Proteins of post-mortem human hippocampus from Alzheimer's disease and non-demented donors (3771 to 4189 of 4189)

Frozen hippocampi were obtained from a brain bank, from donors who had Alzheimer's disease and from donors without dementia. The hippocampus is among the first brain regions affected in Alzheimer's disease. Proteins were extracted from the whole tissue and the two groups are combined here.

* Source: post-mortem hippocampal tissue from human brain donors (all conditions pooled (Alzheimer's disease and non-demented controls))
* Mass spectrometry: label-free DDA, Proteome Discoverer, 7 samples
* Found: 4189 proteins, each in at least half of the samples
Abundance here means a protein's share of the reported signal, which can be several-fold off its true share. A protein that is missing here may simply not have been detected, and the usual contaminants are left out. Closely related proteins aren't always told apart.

DGUOK (Deoxyguanosine kinase, mitochondrial): 2.7 ppm; PKIA (cAMP-dependent protein kinase inhibitor alpha): 2.7 ppm; SDCBP (Syntenin-1): 2.7 ppm; ANKRD13D (Ankyrin repeat domain-containing protein 13D): 2.7 ppm; KALRN (Kalirin): 2.7 ppm; NUP88 (Nuclear pore complex protein Nup88): 2.7 ppm; WDR17 (WD repeat-containing protein 17): 2.7 ppm; NMRAL1 (NmrA-like family domain-containing protein 1): 2.7 ppm; C15orf40 (UPF0235 protein C15orf40): 2.7 ppm.
ERLIN1 (Erlin-1): 2.7 ppm; CTH (Cystathionine gamma-lyase): 2.7 ppm; NPTX2 (Neuronal pentraxin-2): 2.7 ppm; ALDH18A1 (Delta-1-pyrroline-5-carboxylate synthase): 2.7 ppm; KPNA1 (Importin subunit alpha-5): 2.7 ppm; SLC39A6 (Zinc transporter ZIP6): 2.7 ppm; PHACTR2 (Phosphatase and actin regulator 2): 2.7 ppm; SAA4 (Serum amyloid A-4 protein): 2.7 ppm; EFR3A (Protein EFR3 homolog A): 2.7 ppm.
NLRX1 (NLR family member X1): 2.7 ppm; SORCS2 (VPS10 domain-containing receptor SorCS2): 2.7 ppm; COX7C (Cytochrome c oxidase subunit 7C, mitochondrial): 2.6 ppm; DTYMK (Thymidylate kinase): 2.6 ppm; PPP1R13B (Apoptosis-stimulating of p53 protein 1): 2.6 ppm; NDUFAF5 (Arginine-hydroxylase NDUFAF5, mitochondrial): 2.6 ppm; SYNJ2 (Synaptojanin-2): 2.6 ppm; MRPL17 (Large ribosomal subunit protein bL17m): 2.6 ppm; SHISA4 (Protein shisa-4): 2.6 ppm.
VPS37A (Vacuolar protein sorting-associated protein 37A): 2.6 ppm; MFAP2 (Microfibrillar-associated protein 2): 2.6 ppm; SELENOW (Selenoprotein W): 2.6 ppm; RAB31 (Ras-related protein Rab-31): 2.6 ppm; ATRN (Attractin): 2.6 ppm; DKC1 (H/ACA ribonucleoprotein complex subunit DKC1): 2.6 ppm; CTNNA3 (Catenin alpha-3): 2.6 ppm; PISD (Phosphatidylserine decarboxylase proenzyme, mitochondrial): 2.6 ppm; TAMM41 (Phosphatidate cytidylyltransferase, mitochondrial): 2.6 ppm.
GTPBP1 (GTP-binding protein 1): 2.6 ppm; CUL4A (Cullin-4A): 2.6 ppm; MTMR10 (Myotubularin-related protein 10): 2.6 ppm; NUAK1 (NUAK family SNF1-like kinase 1): 2.6 ppm; ADRA2A (Alpha-2A adrenergic receptor): 2.6 ppm; ADAM9 (Disintegrin and metalloproteinase domain-containing protein 9): 2.6 ppm; TMA7 (Translation machinery-associated protein 7): 2.6 ppm; USP47 (Ubiquitin carboxyl-terminal hydrolase 47): 2.6 ppm; BHMT (Betaine--homocysteine S-methyltransferase 1): 2.6 ppm.
COPE (Coatomer subunit epsilon): 2.6 ppm; ANKRD34A (Ankyrin repeat domain-containing protein 34A): 2.6 ppm; EPHA6 (Ephrin type-A receptor 6): 2.6 ppm; DOCK7 (Dedicator of cytokinesis protein 7): 2.6 ppm; CA5B (Carbonic anhydrase 5B, mitochondrial): 2.6 ppm; HCCS (Holocytochrome c-type synthase): 2.6 ppm; THUMPD1 (THUMP domain-containing protein 1): 2.6 ppm; CA3 (Carbonic anhydrase 3): 2.6 ppm, seen in 4 of 7; HAPLN4 (Hyaluronan and proteoglycan link protein 4): 2.5 ppm.
GRSF1 (G-rich sequence factor 1): 2.5 ppm, seen in 6 of 7; JCAD (Junctional cadherin 5-associated protein): 2.5 ppm; KAZN (Kazrin): 2.5 ppm; USP15 (Ubiquitin carboxyl-terminal hydrolase 15): 2.5 ppm; DOCK5 (Dedicator of cytokinesis protein 5): 2.5 ppm; OXA1L (Mitochondrial inner membrane protein OXA1L): 2.5 ppm; UBE2E2 (Ubiquitin-conjugating enzyme E2 E2): 2.5 ppm; MRI1 (Methylthioribose-1-phosphate isomerase): 2.5 ppm; GPT2 (Alanine aminotransferase 2): 2.5 ppm.
CAND2 (Cullin-associated NEDD8-dissociated protein 2): 2.5 ppm; UBE2D2 (Ubiquitin-conjugating enzyme E2 D2): 2.5 ppm; RASA1 (Ras GTPase-activating protein 1): 2.5 ppm; SCGN (Secretagogin): 2.5 ppm; TOR1A (Torsin-1A): 2.5 ppm; HCN1 (Potassium/sodium hyperpolarization-activated cyclic nucleotide-gated channel 1): 2.5 ppm; ABCF3 (ATP-binding cassette sub-family F member 3): 2.5 ppm; GGACT (Gamma-glutamylaminecyclotransferase): 2.5 ppm, seen in 6 of 7; IGLV3-21 (Immunoglobulin lambda variable 3-21): 2.5 ppm.
PODXL2 (Podocalyxin-like protein 2): 2.4 ppm; FAM114A1 (Protein NOXP20): 2.4 ppm; SDHD (Succinate dehydrogenase [ubiquinone] cytochrome b small subunit, mitochondrial): 2.4 ppm; RAPGEF1 (Rap guanine nucleotide exchange factor 1): 2.4 ppm; NOTCH1 (Neurogenic locus notch homolog protein 1): 2.4 ppm; EPHB2 (Ephrin type-B receptor 2): 2.4 ppm; ROCK1 (Rho-associated protein kinase 1): 2.4 ppm; PCSK1 (Neuroendocrine convertase 1): 2.4 ppm; WDR41 (WD repeat-containing protein 41): 2.4 ppm.
TRAPPC12 (Trafficking protein particle complex subunit 12): 2.4 ppm; LDB3 (LIM domain-binding protein 3): 2.4 ppm; RABGAP1L (Rab GTPase-activating protein 1-like): 2.4 ppm; SPAST (Spastin): 2.4 ppm; ZC3H15 (Zinc finger CCCH domain-containing protein 15): 2.4 ppm; CYTH3 (Cytohesin-3): 2.4 ppm; RCC2 (Protein RCC2): 2.4 ppm; ANAPC7 (Anaphase-promoting complex subunit 7): 2.4 ppm; AMPD3 (AMP deaminase 3): 2.4 ppm.
NLGN4X (Neuroligin-4, X-linked): 2.4 ppm; TIMM8A (Mitochondrial import inner membrane translocase subunit Tim8 A): 2.4 ppm; SBF2 (Myotubularin-related protein 13): 2.4 ppm; ENPP2 (Autotaxin): 2.4 ppm; MRPL14 (Large ribosomal subunit protein uL14m): 2.4 ppm; PRPF6 (Pre-mRNA-processing factor 6): 2.4 ppm; RASAL2 (Ras GTPase-activating protein nGAP): 2.3 ppm; FGFR3 (Fibroblast growth factor receptor 3): 2.3 ppm; TOP2B (DNA topoisomerase 2-beta): 2.3 ppm.
IK (Protein Red): 2.3 ppm; SNRPB2 (U2 small nuclear ribonucleoprotein B''): 2.3 ppm; CYP4F11 (Cytochrome P450 4F11): 2.3 ppm; CACNB2 (Voltage-dependent L-type calcium channel subunit beta-2): 2.3 ppm; SF3A2 (Splicing factor 3A subunit 2): 2.3 ppm; MCTP1 (Multiple C2 and transmembrane domain-containing protein 1): 2.3 ppm; PTRH2 (Peptidyl-tRNA hydrolase 2, mitochondrial): 2.3 ppm; PARS2 (Probable proline--tRNA ligase, mitochondrial): 2.3 ppm; VPS9D1 (VPS9 domain-containing protein 1): 2.3 ppm.
PCNT (Pericentrin): 2.3 ppm, seen in 6 of 7; PIP5K1A (Phosphatidylinositol 4-phosphate 5-kinase type-1 alpha): 2.3 ppm; OLFML3 (Olfactomedin-like protein 3): 2.3 ppm; BCL2L1 (Bcl-2-like protein 1): 2.3 ppm; PAPSS1 (Bifunctional 3'-phosphoadenosine 5'-phosphosulfate synthase 1): 2.3 ppm; STAT5B (Signal transducer and activator of transcription 5B): 2.3 ppm; GK (Glycerol kinase): 2.3 ppm; LGALS9 (Galectin-9): 2.3 ppm; YTHDF3 (YTH domain-containing family protein 3): 2.3 ppm.
NUBP2 (Cytosolic Fe-S cluster assembly factor NUBP2): 2.3 ppm; SGSH (N-sulphoglucosamine sulphohydrolase): 2.3 ppm; PTPN5 (Tyrosine-protein phosphatase non-receptor type 5): 2.3 ppm; DENND1A (DENN domain-containing protein 1A): 2.3 ppm; C2CD2 (C2 domain-containing protein 2): 2.3 ppm; ARHGEF9 (Rho guanine nucleotide exchange factor 9): 2.2 ppm; TRPV2 (Transient receptor potential cation channel subfamily V member 2): 2.2 ppm; FGF2 (Fibroblast growth factor 2): 2.2 ppm; TCEAL4 (Transcription elongation factor A protein-like 4): 2.2 ppm.
PHKG1 (Phosphorylase b kinase gamma catalytic chain, skeletal muscle/heart isoform): 2.2 ppm; WDFY1 (WD repeat and FYVE domain-containing protein 1): 2.2 ppm; VPS36 (Vacuolar protein-sorting-associated protein 36): 2.2 ppm; YAP1 (Transcriptional coactivator YAP1): 2.2 ppm, seen in 6 of 7; SDF2 (Stromal cell-derived factor 2): 2.2 ppm; DAGLA (Diacylglycerol lipase-alpha): 2.2 ppm; SYT2 (Synaptotagmin-2): 2.2 ppm; EPB41L4B (Band 4.1-like protein 4B): 2.2 ppm; ATP5MK (ATP synthase F(0) complex subunit k, mitochondrial): 2.2 ppm, seen in 6 of 7.
CELF1 (CUGBP Elav-like family member 1): 2.2 ppm; AJAP1 (Adherens junction-associated protein 1): 2.2 ppm; EIF2B1 (Translation initiation factor eIF2B subunit alpha): 2.2 ppm; JPH1 (Junctophilin-1): 2.2 ppm; DIP2A (Disco-interacting protein 2 homolog A): 2.2 ppm; SURF1 (Surfeit locus protein 1): 2.2 ppm; MRPL46 (Large ribosomal subunit protein mL46): 2.2 ppm; PPIG (Peptidyl-prolyl cis-trans isomerase G): 2.2 ppm; TECPR2 (Tectonin beta-propeller repeat-containing protein 2): 2.2 ppm, seen in 6 of 7.
ACY3 (N-acyl-aromatic-L-amino acid amidohydrolase (carboxylate-forming)): 2.2 ppm; CNOT1 (CCR4-NOT transcription complex subunit 1): 2.2 ppm; CLUH (Clustered mitochondria protein homolog): 2.2 ppm; MRPL3 (Large ribosomal subunit protein uL3m): 2.2 ppm; DDR1 (Epithelial discoidin domain-containing receptor 1): 2.2 ppm; NGEF (Ephexin-1): 2.2 ppm; EVI2A (Protein EVI2A): 2.2 ppm; RP2 (Protein XRP2): 2.1 ppm; NRSN1 (Neurensin-1): 2.1 ppm.
PSME3 (Proteasome activator complex subunit 3): 2.1 ppm; SMARCA2 (SWI/SNF-related matrix-associated actin-dependent regulator of chromatin subfamily A member 2): 2.1 ppm; COL4A3 (Collagen alpha-3(IV) chain): 2.1 ppm; ACOX1 (Peroxisomal acyl-coenzyme A oxidase 1): 2.1 ppm; MRPL38 (Large ribosomal subunit protein mL38): 2.1 ppm, seen in 6 of 7; LSS (Lanosterol synthase): 2.1 ppm; RASA2 (Ras GTPase-activating protein 2): 2.1 ppm; MAGI3 (Membrane-associated guanylate kinase, WW and PDZ domain-containing protein 3): 2.1 ppm; RUSF1 (RUS family member 1): 2.1 ppm.
FOXK1 (Forkhead box protein K1): 2.1 ppm; NUP93 (Nuclear pore complex protein Nup93): 2.1 ppm; MRPS25 (Small ribosomal subunit protein mS25): 2.1 ppm; C1QA (Complement C1q subcomponent subunit A): 2.1 ppm; HDAC4 (Histone deacetylase 4): 2.1 ppm; CSNK1A1 (Casein kinase I isoform alpha): 2.1 ppm; CNDP1 (Beta-Ala-His dipeptidase): 2.1 ppm; FBLN2 (Fibulin-2): 2.1 ppm; RMC1 (Regulator of MON1-CCZ1 complex): 2.1 ppm.
HDAC6 (Protein deacetylase HDAC6): 2 ppm; ROBO2 (Roundabout homolog 2): 2 ppm; ZSCAN18 (Zinc finger and SCAN domain-containing protein 18): 2 ppm; TM9SF2 (Transmembrane 9 superfamily member 2): 2 ppm; CPVL (Probable serine carboxypeptidase CPVL): 2 ppm; POTEE (POTE ankyrin domain family member E): 2 ppm, seen in 6 of 7; GCN1 (Stalled ribosome sensor GCN1): 2 ppm; RLBP1 (Retinaldehyde-binding protein 1): 2 ppm; ALS2 (Alsin): 2 ppm.
SMAD4 (Mothers against decapentaplegic homolog 4): 2 ppm; CLCN6 (H(+)/Cl(-) exchange transporter 6): 2 ppm; DDHD1 (Phospholipase DDHD1): 2 ppm; HARS2 (Histidine--tRNA ligase, mitochondrial): 2 ppm; GRM3 (Metabotropic glutamate receptor 3): 2 ppm; ARHGAP12 (Rho GTPase-activating protein 12): 2 ppm; LXN (Latexin): 2 ppm; NAA80 (N-alpha-acetyltransferase 80): 2 ppm; C4B (Complement C4-B): 2 ppm.
MAP3K10 (Mitogen-activated protein kinase kinase kinase 10): 1.9 ppm; ABCF2 (ATP-binding cassette sub-family F member 2): 1.9 ppm; SLITRK1 (SLIT and NTRK-like protein 1): 1.9 ppm; BCL2L13 (Bcl-2-like protein 13): 1.9 ppm; SRP72 (Signal recognition particle subunit SRP72): 1.9 ppm; UNC5C (Netrin receptor UNC5C): 1.9 ppm; UBE2H (Ubiquitin-conjugating enzyme E2 H): 1.9 ppm; ATL2 (Atlastin-2): 1.9 ppm; PI4KB (Phosphatidylinositol 4-kinase beta): 1.9 ppm.
HSPA12B (Heat shock 70 kDa protein 12B): 1.9 ppm; CELF4 (CUGBP Elav-like family member 4): 1.9 ppm; GLUD2 (Glutamate dehydrogenase 2, mitochondrial): 1.9 ppm; CTSG (Cathepsin G): 1.9 ppm; TBC1D1 (TBC1 domain family member 1): 1.9 ppm; PDZD4 (PDZ domain-containing protein 4): 1.9 ppm; CILK1 (Serine/threonine-protein kinase ICK): 1.9 ppm; BORCS7 (BLOC-1-related complex subunit 7): 1.9 ppm; KIF5A (Kinesin heavy chain isoform 5A): 1.9 ppm.
LYN (Tyrosine-protein kinase Lyn): 1.9 ppm; PHLDA3 (Pleckstrin homology-like domain family A member 3): 1.9 ppm; EIF2B3 (Translation initiation factor eIF2B subunit gamma): 1.9 ppm; DERA (Deoxyribose-phosphate aldolase): 1.9 ppm; DPH5 (Diphthine methyl ester synthase): 1.9 ppm; KIF7 (Kinesin-like protein KIF7): 1.9 ppm; CISD3 (CDGSH iron-sulfur domain-containing protein 3, mitochondrial): 1.9 ppm; PCBP4 (Poly(rC)-binding protein 4): 1.9 ppm; TOP1 (DNA topoisomerase 1): 1.9 ppm.
UBR3 (E3 ubiquitin-protein ligase UBR3): 1.8 ppm; MPO (Myeloperoxidase): 1.8 ppm, seen in 5 of 7; KCNC1 (Voltage-gated potassium channel KCNC1): 1.8 ppm; NDUFAF7 (Protein arginine methyltransferase NDUFAF7, mitochondrial): 1.8 ppm; NXN (Nucleoredoxin): 1.8 ppm; ABCB7 (Iron-sulfur clusters transporter ABCB7, mitochondrial): 1.8 ppm; SCYL2 (SCY1-like protein 2): 1.8 ppm; STIM2 (Stromal interaction molecule 2): 1.8 ppm; DMXL1 (DmX-like protein 1): 1.8 ppm.
LMOD1 (Leiomodin-1): 1.8 ppm, seen in 6 of 7; NUDT12 (NAD-capped RNA hydrolase NUDT12): 1.8 ppm; SMARCA5 (SWI/SNF-related matrix-associated actin-dependent regulator of chromatin subfamily A member 5): 1.8 ppm; VPS39 (Vam6/Vps39-like protein): 1.8 ppm; SF3B6 (Splicing factor 3B subunit 6): 1.8 ppm; SRMS (Tyrosine-protein kinase Srms): 1.8 ppm; GOLGB1 (Golgin subfamily B member 1): 1.8 ppm; SPAG1 (Sperm-associated antigen 1): 1.8 ppm; RGCC (Regulator of cell cycle RGCC): 1.7 ppm.
PTER (N-acetyltaurine hydrolase): 1.7 ppm; STX16 (Syntaxin-16): 1.7 ppm; MICU1 (Calcium uptake protein 1, mitochondrial): 1.7 ppm; ADA (Adenosine deaminase): 1.7 ppm; PRKAG1 (5'-AMP-activated protein kinase subunit gamma-1): 1.7 ppm; ARF5 (ADP-ribosylation factor 5): 1.7 ppm; LRATD2 (Protein LRATD2): 1.7 ppm; ZNRD2 (Protein ZNRD2): 1.7 ppm; NDE1 (Nuclear distribution protein nudE homolog 1): 1.7 ppm.
CIB1 (Calcium and integrin-binding protein 1): 1.7 ppm; BEGAIN (Brain-enriched guanylate kinase-associated protein): 1.7 ppm; MEGF8 (Multiple epidermal growth factor-like domains protein 8): 1.7 ppm; RPL37A (Large ribosomal subunit protein eL43): 1.7 ppm; MRPS14 (Small ribosomal subunit protein uS14m): 1.7 ppm; STT3B (Dolichyl-diphosphooligosaccharide--protein glycosyltransferase subunit STT3B): 1.7 ppm; GFPT1 (Glutamine--fructose-6-phosphate aminotransferase [isomerizing] 1): 1.7 ppm; HECTD1 (E3 ubiquitin-protein ligase HECTD1): 1.7 ppm; IGLL5 (Immunoglobulin lambda-like polypeptide 5): 1.7 ppm.
PDE4B (3',5'-cyclic-AMP phosphodiesterase 4B): 1.7 ppm; GDPGP1 (GDP-D-glucose phosphorylase 1): 1.7 ppm; MTIF2 (Translation initiation factor IF-2, mitochondrial): 1.6 ppm; MTA1 (Metastasis-associated protein MTA1): 1.6 ppm; FRY (Protein furry homolog): 1.6 ppm; H1-1 (Histone H1.1): 1.6 ppm; TRHDE (Thyrotropin-releasing hormone-degrading ectoenzyme): 1.6 ppm; NFIA (Nuclear factor 1 A-type): 1.6 ppm; GSTM4 (Glutathione S-transferase Mu 4): 1.6 ppm.
FLAD1 (FAD synthase): 1.6 ppm; DGKE (Diacylglycerol kinase epsilon): 1.6 ppm; ZMPSTE24 (CAAX prenyl protease 1 homolog): 1.6 ppm; ITGA1 (Integrin alpha-1): 1.6 ppm; EHBP1 (EH domain-binding protein 1): 1.6 ppm; MAP3K5 (Mitogen-activated protein kinase kinase kinase 5): 1.6 ppm; NLGN1 (Neuroligin-1): 1.6 ppm; FAM120C (Constitutive coactivator of PPAR-gamma-like protein 2): 1.6 ppm; C1orf52 (UPF0690 protein C1orf52): 1.6 ppm.
CENPF (Centromere protein F): 1.6 ppm; MRPL11 (Large ribosomal subunit protein uL11m): 1.6 ppm; DOCK1 (Dedicator of cytokinesis protein 1): 1.6 ppm; KCTD8 (BTB/POZ domain-containing protein KCTD8): 1.6 ppm; EMC2 (ER membrane protein complex subunit 2): 1.6 ppm; GSPT2 (Eukaryotic peptide chain release factor GTP-binding subunit ERF3B): 1.5 ppm; AIF1L (Allograft inflammatory factor 1-like): 1.5 ppm; RAB11FIP2 (Rab11 family-interacting protein 2): 1.5 ppm; MYO1B (Unconventional myosin-Ib): 1.5 ppm.
CNOT4 (CCR4-NOT transcription complex subunit 4): 1.5 ppm; HSPA6 (Heat shock 70 kDa protein 6): 1.5 ppm; EPPK1 (Epiplakin): 1.5 ppm; ADCY8 (Adenylate cyclase type 8): 1.5 ppm; SUPT16H (FACT complex subunit SPT16): 1.5 ppm; RGS10 (Regulator of G-protein signaling 10): 1.5 ppm; LONRF2 (LON peptidase N-terminal domain and RING finger protein 2): 1.5 ppm; PPP1R16A (Protein phosphatase 1 regulatory subunit 16A): 1.5 ppm; MTMR9 (Myotubularin-related protein 9): 1.5 ppm.
SLC4A8 (Electroneutral sodium bicarbonate exchanger 1): 1.5 ppm; MLIP (Muscular LMNA-interacting protein): 1.5 ppm; MRPS34 (Small ribosomal subunit protein mS34): 1.5 ppm; PRR18 (Proline-rich protein 18): 1.5 ppm; SLC22A17 (Solute carrier family 22 member 17): 1.5 ppm; KCTD21 (BTB/POZ domain-containing protein KCTD21): 1.5 ppm; ITIH1 (Inter-alpha-trypsin inhibitor heavy chain H1): 1.5 ppm; WDFY3 (WD repeat and FYVE domain-containing protein 3): 1.5 ppm; NAT8L (N-acetylaspartate synthetase): 1.5 ppm, seen in 4 of 7.
LRRFIP2 (Leucine-rich repeat flightless-interacting protein 2): 1.4 ppm; NGB (Neuroglobin): 1.4 ppm; SEPHS1 (Selenide, water dikinase 1): 1.4 ppm; PLXNA2 (Plexin-A2): 1.4 ppm; SRSF11 (Serine/arginine-rich splicing factor 11): 1.4 ppm; EPHB3 (Ephrin type-B receptor 3): 1.4 ppm; SLTM (SAFB-like transcription modulator): 1.4 ppm; ASAP2 (Arf-GAP with SH3 domain, ANK repeat and PH domain-containing protein 2): 1.4 ppm; UBQLN4 (Ubiquilin-4): 1.4 ppm.
RCC1 (Regulator of chromosome condensation): 1.4 ppm; SRSF9 (Serine/arginine-rich splicing factor 9): 1.4 ppm; RSL1D1 (Ribosomal L1 domain-containing protein 1): 1.4 ppm; VPS26C (Vacuolar protein sorting-associated protein 26C): 1.4 ppm; HTATIP2 (Protein HTATIP2): 1.4 ppm; SUSD2 (Sushi domain-containing protein 2): 1.4 ppm; UFSP2 (Ufm1-specific protease 2): 1.4 ppm; SON (Protein SON): 1.4 ppm; ERLEC1 (Endoplasmic reticulum lectin 1): 1.3 ppm.
HEXA (Beta-hexosaminidase subunit alpha): 1.3 ppm; SAMD14 (Sterile alpha motif domain-containing protein 14): 1.3 ppm; AASS (Alpha-aminoadipic semialdehyde synthase, mitochondrial): 1.3 ppm; CARMIL1 (F-actin-uncapping protein LRRC16A): 1.3 ppm; UNC119B (Protein unc-119 homolog B): 1.3 ppm; EFNB1 (Ephrin-B1): 1.3 ppm; MCUR1 (Mitochondrial calcium uniporter regulator 1): 1.3 ppm; RETREG3 (Reticulophagy regulator 3): 1.3 ppm; PTCD3 (Small ribosomal subunit protein mS39): 1.3 ppm, seen in 6 of 7.
EPHB6 (Ephrin type-B receptor 6): 1.3 ppm; OLFML1 (Olfactomedin-like protein 1): 1.3 ppm; TBCEL (Tubulin-specific chaperone cofactor E-like protein): 1.3 ppm; UBFD1 (Ubiquitin domain-containing protein UBFD1): 1.3 ppm; ALPL (Alkaline phosphatase, tissue-nonspecific isozyme): 1.3 ppm; SLC5A6 (Sodium-dependent multivitamin transporter): 1.3 ppm; PPIP5K2 (Inositol hexakisphosphate and diphosphoinositol-pentakisphosphate kinase 2): 1.2 ppm; GPC5 (Glypican-5): 1.2 ppm, seen in 6 of 7; UBE4B (Ubiquitin conjugation factor E4 B): 1.2 ppm, seen in 6 of 7.
MAPK8IP1 (C-Jun-amino-terminal kinase-interacting protein 1): 1.2 ppm; PLXNB3 (Plexin-B3): 1.2 ppm; AGPAT4 (1-acyl-sn-glycerol-3-phosphate acyltransferase delta): 1.2 ppm; PLCH2 (1-phosphatidylinositol 4,5-bisphosphate phosphodiesterase eta-2): 1.2 ppm; CPD (Carboxypeptidase D): 1.2 ppm; RETREG1 (Reticulophagy regulator 1): 1.2 ppm; PITPNM2 (Membrane-associated phosphatidylinositol transfer protein 2): 1.2 ppm; RBM12 (RNA-binding protein 12): 1.2 ppm; PPP4C (Serine/threonine-protein phosphatase 4 catalytic subunit): 1.2 ppm.
SFN (14-3-3 protein sigma): 1.1 ppm; SMC1A (Structural maintenance of chromosomes protein 1A): 1.1 ppm; CCDC91 (Coiled-coil domain-containing protein 91): 1.1 ppm; KPNA5 (Importin subunit alpha-6): 1.1 ppm; DDN (Dendrin): 1.1 ppm; ZC3H7B (Zinc finger CCCH domain-containing protein 7B): 1.1 ppm; RPRD1A (Regulation of nuclear pre-mRNA domain-containing protein 1A): 1.1 ppm; SAA2 (Serum amyloid A-2 protein): 1.1 ppm, seen in 5 of 7; PYGL (Glycogen phosphorylase, liver form): 1.1 ppm.
RRAGC (Ras-related GTP-binding protein C): 1.1 ppm; TCEAL2 (Transcription elongation factor A protein-like 2): 1.1 ppm; FBXO3 (F-box only protein 3): 1 ppm; PPP3CC (Serine/threonine-protein phosphatase 2B catalytic subunit gamma isoform): 1 ppm, seen in 6 of 7; LIN7B (Protein lin-7 homolog B): 1 ppm; AIFM3 (Apoptosis-inducing factor 3): 1 ppm; UAP1L1 (UDP-N-acetylhexosamine pyrophosphorylase-like protein 1): 1 ppm; PGM5 (Phosphoglucomutase-like protein 5): 0.99 ppm; FBLN5 (Fibulin-5): 0.99 ppm.
KCNA6 (Potassium voltage-gated channel subfamily A member 6): 0.99 ppm; BRINP1 (BMP/retinoic acid-inducible neural-specific protein 1): 0.99 ppm; HGH1 (Protein HGH1 homolog): 0.97 ppm; GABRB1 (Gamma-aminobutyric acid receptor subunit beta-1): 0.97 ppm; USP54 (Ubiquitin carboxyl-terminal hydrolase 54): 0.97 ppm, seen in 6 of 7; PABPN1 (Polyadenylate-binding protein 2): 0.97 ppm, seen in 5 of 7; TSR2 (Pre-rRNA-processing protein TSR2 homolog): 0.94 ppm; FLT1 (Vascular endothelial growth factor receptor 1): 0.93 ppm; AKT2 (RAC-beta serine/threonine-protein kinase): 0.92 ppm.
HRG (Histidine-rich glycoprotein): 0.91 ppm; PDCD4 (Programmed cell death protein 4): 0.89 ppm, seen in 6 of 7; COMMD6 (COMM domain-containing protein 6): 0.89 ppm, seen in 5 of 7; WDR6 (tRNA (34-2'-O)-methyltransferase regulator WDR6): 0.89 ppm, seen in 6 of 7; FBLIM1 (Filamin-binding LIM protein 1): 0.89 ppm, seen in 5 of 7; KCNA1 (Potassium voltage-gated channel subfamily A member 1): 0.89 ppm; PDXDC1 (Pyridoxal-dependent decarboxylase domain-containing protein 1): 0.87 ppm; NUP50 (Nuclear pore complex protein Nup50): 0.86 ppm; TUBGCP3 (Gamma-tubulin complex component 3): 0.85 ppm.
VASN (Vasorin): 0.84 ppm; MTA2 (Metastasis-associated protein MTA2): 0.84 ppm, seen in 5 of 7; TAB3 (TGF-beta-activated kinase 1 and MAP3K7-binding protein 3): 0.84 ppm; YOD1 (Ubiquitin thioesterase OTU1): 0.83 ppm, seen in 6 of 7; HK3 (Hexokinase-3): 0.83 ppm; RAF1 (RAF proto-oncogene serine/threonine-protein kinase): 0.82 ppm, seen in 6 of 7; ENO3 (Beta-enolase): 0.82 ppm; SMAD5 (Mothers against decapentaplegic homolog 5): 0.82 ppm; OSGEP (tRNA N6-adenosine threonylcarbamoyltransferase): 0.82 ppm.
PDGFRB (Platelet-derived growth factor receptor beta): 0.82 ppm, seen in 6 of 7; CDK16 (Cyclin-dependent kinase 16): 0.78 ppm; SLIT1 (Slit homolog 1 protein): 0.78 ppm; SLC12A6 (Solute carrier family 12 member 6): 0.77 ppm; SEC16A (Protein transport protein Sec16A): 0.74 ppm, seen in 6 of 7; TTYH3 (Protein tweety homolog 3): 0.73 ppm; MTHFD1L (Monofunctional C1-tetrahydrofolate synthase, mitochondrial): 0.72 ppm; ELOVL1 (Very long chain fatty acid elongase 1): 0.69 ppm; SHFL (Shiftless antiviral inhibitor of ribosomal frameshifting protein): 0.69 ppm, seen in 6 of 7.
P0DOX7 (Immunoglobulin kappa light chain): 0.68 ppm, seen in 4 of 7; HIGD1A (HIG1 domain family member 1A, mitochondrial): 0.66 ppm; DDX3Y (ATP-dependent RNA helicase DDX3Y): 0.65 ppm, seen in 5 of 7; NTN1 (Netrin-1): 0.64 ppm; DRG2 (Developmentally-regulated GTP-binding protein 2): 0.61 ppm; POSTN (Periostin): 0.61 ppm, seen in 5 of 7; ISG15 (Ubiquitin-like protein ISG15): 0.6 ppm; ITPR2 (Inositol 1,4,5-trisphosphate-gated calcium channel ITPR2): 0.57 ppm; ARL6 (ADP-ribosylation factor-like protein 6): 0.57 ppm.
GAB2 (GRB2-associated-binding protein 2): 0.56 ppm, seen in 5 of 7; LTBP2 (Latent-transforming growth factor beta-binding protein 2): 0.53 ppm, seen in 6 of 7; TUBB6 (Tubulin beta-6 chain): 0.51 ppm; HECW1 (E3 ubiquitin-protein ligase HECW1): 0.48 ppm, seen in 6 of 7; IPO9 (Importin-9): 0.46 ppm; PPP2R2B (Serine/threonine-protein phosphatase 2A 55 kDa regulatory subunit B beta isoform): 0.44 ppm; FBXO6 (F-box only protein 6): 0.4 ppm, seen in 6 of 7; PHYKPL (5-phosphohydroxy-L-lysine phospho-lyase): 0.39 ppm; GNAL (Guanine nucleotide-binding protein G(olf) subunit alpha): 0.39 ppm.
KIF21B (Kinesin-like protein KIF21B): 0.38 ppm, seen in 4 of 7; GLB1 (Beta-galactosidase): 0.34 ppm, seen in 5 of 7; H3C15 (Histone H3.2): 0.33 ppm, seen in 4 of 7; COL4A5 (Collagen alpha-5(IV) chain): 0.29 ppm, seen in 6 of 7; KRT18 (Keratin, type I cytoskeletal 18): 0.11 ppm, seen in 6 of 7.